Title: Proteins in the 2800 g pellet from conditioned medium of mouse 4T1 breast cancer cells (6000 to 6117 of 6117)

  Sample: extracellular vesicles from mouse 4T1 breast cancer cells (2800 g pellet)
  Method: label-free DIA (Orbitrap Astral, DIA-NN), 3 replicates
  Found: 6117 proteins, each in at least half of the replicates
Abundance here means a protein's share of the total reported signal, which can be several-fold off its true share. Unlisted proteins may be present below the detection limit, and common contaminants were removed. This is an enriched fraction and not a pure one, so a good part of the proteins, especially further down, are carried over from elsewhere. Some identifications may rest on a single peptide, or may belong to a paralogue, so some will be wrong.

rank	gene name	accession	protein name	share (ppm)	detected in
6000	Dus4l	Q32M08	tRNA-dihydrouridine(20a/20b) synthase [NAD(P)+]-like	1.1	2/3
6001	Ddx49	Q4FZF3	Probable ATP-dependent RNA helicase DDX49	1.1	2/3
6002	Prex1	Q69ZK0	Phosphatidylinositol 3,4,5-trisphosphate-dependent Rac exchanger 1 protein	1.1	2/3
6003	Akap13	E9Q394	A-kinase anchor protein 13	1	2/3
6004	Bfar	Q8R079	Bifunctional apoptosis regulator	1	3/3
6005	Wdr76	A6PWY4	WD repeat-containing protein 76	1	2/3
6006	Ppp1r37	Q8BKR5	Protein phosphatase 1 regulatory subunit 37	1	2/3
6007	Gpatch8	A2A6A1	G patch domain-containing protein 8	1	3/3
6008	Alg1	Q921Q3	Chitobiosyldiphosphodolichol beta-mannosyltransferase	1	2/3
6009	Vcan	Q62059	Versican core protein	1	2/3
6010	Gucy1b1	O54865	Guanylate cyclase soluble subunit beta-1	1	3/3
6011	Cdyl	Q9WTK2	Chromodomain Y-like protein	1	3/3
6012	Ripk1	Q60855	Receptor-interacting serine/threonine-protein kinase 1	1	2/3
6013	Kcmf1	Q80UY2	E3 ubiquitin-protein ligase KCMF1	1	3/3
6014	Gins4	Q99LZ3	DNA replication complex GINS protein SLD5	1	2/3
6015	Q8C708	Q8C708	Transmembrane protein C16orf54 homolog	1	3/3
6016	Gtf3c5	Q8R2T8	General transcription factor 3C polypeptide 5	1	2/3
6017	Tuft1	O08970	Tuftelin	1	3/3
6018	Dcxr	Q91X52	L-xylulose reductase	0.99	2/3
6019	Atf6	F6VAN0	Cyclic AMP-dependent transcription factor ATF-6 alpha	0.98	2/3
6020	Hdgfl2	Q3UMU9	Hepatoma-derived growth factor-related protein 2	0.97	2/3
6021	Leng8	Q8CBY3	Leukocyte receptor cluster member 8 homolog	0.97	2/3
6022	Golga1	Q9CW79	Golgin subfamily A member 1	0.97	3/3
6023	Parp2	O88554	Poly [ADP-ribose] polymerase 2	0.97	2/3
6024	Spry2	Q9QXV8	Protein sprouty homolog 2	0.96	3/3
6025	Ccdc25	Q78PG9	Coiled-coil domain-containing protein 25	0.96	2/3
6026	Cdk14	O35495	Cyclin-dependent kinase 14	0.96	2/3
6027	Atg13	Q91YI1	Autophagy-related protein 13	0.96	2/3
6028	Cmip	Q9D486	C-Maf-inducing protein	0.96	2/3
6029	Kif13a	Q9EQW7	Kinesin-like protein KIF13A	0.95	3/3
6030	Ddx31	Q6NZQ2	ATP-dependent DNA helicase DDX31	0.94	2/3
6031	C1ra	Q8CG16	Complement C1r-A subcomponent	0.93	2/3
6032	DSCC1	Q14AI0	Sister chromatid cohesion protein DCC1	0.93	2/3
6033	Nlgn4l	B0F2B4	Neuroligin 4-like	0.93	3/3
6034	Katnbl1	Q9CWJ3	KATNB1-like protein 1	0.93	2/3
6035	Coa6	Q8BGD8	Cytochrome c oxidase assembly factor 6 homolog	0.93	2/3
6036	Cyth3	O08967	Cytohesin-3	0.92	2/3
6037	Rab30	Q923S9	Ras-related protein Rab-30	0.91	2/3
6038	Kif7	B7ZNG0	Kinesin-like protein KIF7	0.9	2/3
6039	Spred2	Q924S7	Sprouty-related, EVH1 domain-containing protein 2	0.9	2/3
6040	Coq8a	Q60936	Atypical kinase COQ8A, mitochondrial	0.9	2/3
6041	Gorasp1	Q91X51	Golgi reassembly-stacking protein 1	0.89	3/3
6042	Ttf2	Q5NC05	Transcription termination factor 2	0.87	2/3
6043	Akap10	O88845	A-kinase anchor protein 10, mitochondrial	0.86	2/3
6044	Rnf220	Q6PDX6	E3 ubiquitin-protein ligase Rnf220	0.85	3/3
6045	Maea	Q4VC33	E3 ubiquitin-protein transferase MAEA	0.84	3/3
6046	Ten1	Q9D7K2	CST complex subunit TEN1	0.84	2/3
6047	Dido1	Q8C9B9	Death-inducer obliterator 1	0.83	3/3
6048	Fastk	Q9JIX9	Fas-activated serine/threonine kinase	0.82	2/3
6049	Ube2f	Q9CY34	NEDD8-conjugating enzyme UBE2F	0.82	3/3
6050	Mtrf1	Q8K126	Peptide chain release factor 1, mitochondrial	0.82	2/3
6051	Phc2	Q9QWH1	Polyhomeotic-like protein 2	0.82	2/3
6052	Atxn7l3b	Q3UD01	Ataxin-7-like protein 3B	0.81	2/3
6053	Kank1	E9Q238	KN motif and ankyrin repeat domains 1	0.8	2/3
6054	Slfn9	B1ARD6	Schlafen family member 9	0.79	2/3
6055	Sphk2	Q9JIA7	Sphingosine kinase 2	0.79	3/3
6056	Hace1	Q3U0D9	E3 ubiquitin-protein ligase HACE1	0.78	2/3
6057	TCAIM	Q66JZ4	T-cell activation inhibitor, mitochondrial	0.75	3/3
6058	Igfbp6	P47880	Insulin-like growth factor-binding protein 6	0.74	2/3
6059	Ptpn2	Q06180	Tyrosine-protein phosphatase non-receptor type 2	0.74	2/3
6060	Znrf2	Q71FD5	E3 ubiquitin-protein ligase ZNRF2	0.74	2/3
6061	Ubap2	Q91VX2	Ubiquitin-associated protein 2	0.74	2/3
6062	Csf1r	P09581	Macrophage colony-stimulating factor 1 receptor	0.74	3/3
6063	Slc22a21	Q9WTN6	Solute carrier family 22 member 21	0.72	3/3
6064	Smyd2	Q8R5A0	N-lysine methyltransferase SMYD2	0.72	2/3
6065	Lrp12	Q8BUJ9	Low-density lipoprotein receptor-related protein 12	0.71	3/3
6066	Mis12	Q9CY25	Protein MIS12 homolog	0.71	2/3
6067	Ncbp2	Q9CQ49	Nuclear cap-binding protein subunit 2	0.71	2/3
6068	Peli1	Q8C669	E3 ubiquitin-protein ligase pellino homolog 1	0.71	2/3
6069	Nol10	Q5RJG1	Nucleolar protein 10	0.7	2/3
6070	Serpinb1b	Q8VHP7	Leukocyte elastase inhibitor B	0.7	2/3
6071	Mast3	Q3U214	Microtubule-associated serine/threonine-protein kinase 3	0.69	2/3
6072	Hirip3	Q8BLH7	HIRA-interacting protein 3	0.69	2/3
6073	Hook1	Q8BIL5	Protein Hook homolog 1	0.68	2/3
6074	Zc3h18	Q0P678	Zinc finger CCCH domain-containing protein 18	0.67	2/3
6075	Fcf1	Q9CTH6	rRNA-processing protein FCF1 homolog	0.66	2/3
6076	Ints14	Q8R3P6	Integrator complex subunit 14	0.66	3/3
6077	Pole	Q9WVF7	DNA polymerase epsilon catalytic subunit A	0.66	2/3
6078	Lpar6	Q8BMC0	Lysophosphatidic acid receptor 6	0.66	2/3
6079	Impact	O55091	Protein IMPACT	0.66	2/3
6080	Akt2	Q60823	RAC-beta serine/threonine-protein kinase	0.65	2/3
6081	Vnn1	Q9Z0K8	Pantetheinase	0.63	2/3
6082	Fndc3b	Q6NWW9	Fibronectin type III domain-containing protein 3B	0.62	2/3
6083	Ino80	Q6ZPV2	Chromatin-remodeling ATPase INO80	0.61	2/3
6084	Tprkb	Q8QZZ7	EKC/KEOPS complex subunit Tprkb	0.61	2/3
6085	Vcpkmt	Q8C436	Protein N-lysine methyltransferase METTL21D	0.6	2/3
6086	Q8VE95	Q8VE95	UPF0598 protein C8orf82 homolog	0.59	2/3
6087	Trip4	Q9QXN3	Activating signal cointegrator 1	0.58	2/3
6088	Eif4ebp1	Q60876	Eukaryotic translation initiation factor 4E-binding protein 1	0.58	3/3
6089	Epb41l4a	P52963	Band 4.1-like protein 4A	0.57	3/3
6090	Khdc4	Q3TCX3	KH homology domain-containing protein 4	0.57	2/3
6091	Setdb1	O88974	Histone-lysine N-methyltransferase SETDB1	0.56	2/3
6092	Pbrm1	Q8BSQ9	Protein polybromo-1	0.56	2/3
6093	Yap1	P46938	Transcriptional coactivator YAP1	0.55	2/3
6094	Pex1	Q5BL07	Peroxisomal ATPase PEX1	0.54	2/3
6095	Hhip	Q7TN16	Hedgehog-interacting protein	0.53	2/3
6096	Ccdc120	A2AEV7	Coiled-coil domain-containing protein 120	0.53	3/3
6097	Smad2	Q62432	Mothers against decapentaplegic homolog 2	0.52	2/3
6098	Lsm14b	Q8CGC4	Protein LSM14 homolog B	0.47	2/3
6099	Ctif	Q6PEE2	CBP80/20-dependent translation initiation factor	0.46	2/3
6100	Jag2	Q9QYE5	Protein jagged-2	0.45	2/3
6101	Dnhd1	D3Z2X2	Dynein heavy chain domain-containing protein 1	0.44	2/3
6102	Tgtp2	Q3T9E4	T-cell-specific guanine nucleotide triphosphate-binding protein 2	0.42	2/3
6103	Gab1	Q9QYY0	GRB2-associated-binding protein 1	0.42	2/3
6104	Map3k6	Q9WTR2	Mitogen-activated protein kinase kinase kinase 6	0.39	2/3
6105	Htr5b	P31387	5-hydroxytryptamine receptor 5B	0.38	2/3
6106	Stxbp4	Q9WV89	Syntaxin-binding protein 4	0.35	2/3
6107	Spag5	Q7TME2	Sperm-associated antigen 5	0.35	2/3
6108	Cwf19l2	Q8BG79	CWF19-like protein 2	0.31	2/3
6109	Tasor	Q69ZR9	Protein TASOR	0.3	2/3
6110	Arhgap21	Q6DFV3	Rho GTPase-activating protein 21	0.3	2/3
6111	Ppp1r13b	Q62415	Apoptosis-stimulating of p53 protein 1	0.28	2/3
6112	Srxn1	Q9D975	Sulfiredoxin-1	0.28	2/3
6113	Surf2	P09926	Surfeit locus protein 2	0.27	2/3
6114	Irf2bp2	E9Q1P8	Interferon regulatory factor 2-binding protein 2	0.27	2/3
6115	Ndufv3	Q8BK30	NADH dehydrogenase [ubiquinone] flavoprotein 3, mitochondrial	0.26	2/3
6116	Tspan2	Q922J6	Tetraspanin-2	0.22	2/3
6117	Ptma	P26350	Prothymosin alpha	0.22	2/3